# UMPS (OMPdecase), Canis lupus

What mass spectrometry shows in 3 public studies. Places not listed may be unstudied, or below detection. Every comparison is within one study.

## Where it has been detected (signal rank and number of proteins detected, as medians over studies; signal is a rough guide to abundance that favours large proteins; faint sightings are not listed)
MDCK cells (Canis lupus familiaris with Influenza A virus); rank 880 of 1300 (1 study)
SI-6 cells (Canis lupus familiaris with Influenza A virus); rank 920 of 1300 (1 study)
mammary tumor; rank 1200 of 2000 (1 study)
endothelial colony-forming cells; rank 2600 of 7200 (1 study)